== Plasmodium falciparum PF3D7_1334300, MSP7-like protein ==

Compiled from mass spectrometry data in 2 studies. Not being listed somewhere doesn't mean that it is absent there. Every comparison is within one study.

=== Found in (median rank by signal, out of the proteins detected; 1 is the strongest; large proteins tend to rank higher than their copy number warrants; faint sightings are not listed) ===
- cultured cells [#1500 of 4200 (1 study)]
- gametocytes [#3200 of 4700 (1 study)]
- asexual blood stage (Plasmodium falciparum with Homo sapiens) [#3700 of 5900 (1 study)]

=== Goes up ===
- Plasmodium falciparum gametocytes in cultured human red blood cells; GD1 knockout vs wild type, day 3: 2.5-fold (n=5)